# Collagen type VI alpha 2 chain (COL6A2) in Felis catus

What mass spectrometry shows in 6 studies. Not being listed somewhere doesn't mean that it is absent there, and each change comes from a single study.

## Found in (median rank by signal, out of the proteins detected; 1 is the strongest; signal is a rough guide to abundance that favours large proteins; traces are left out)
* connective tissue; #88 of 1800 (1 study)
* renal medulla; #280 of 2400 (1 study)
* adipose tissue; #120 of 350 (1 study)
* heart; #170 of 530 (1 study)
* oocytes; #610 of 3200 (1 study)
* blood serum; #460 of 1600 (1 study)
* skeletal muscle; #930 of 2100 (1 study)
* renal cortex; #1100 of 2600 (1 study)

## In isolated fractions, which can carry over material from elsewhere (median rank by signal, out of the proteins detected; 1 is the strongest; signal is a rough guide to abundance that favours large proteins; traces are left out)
* kidney, amyloid fibril extract; #15 of 390 (1 study)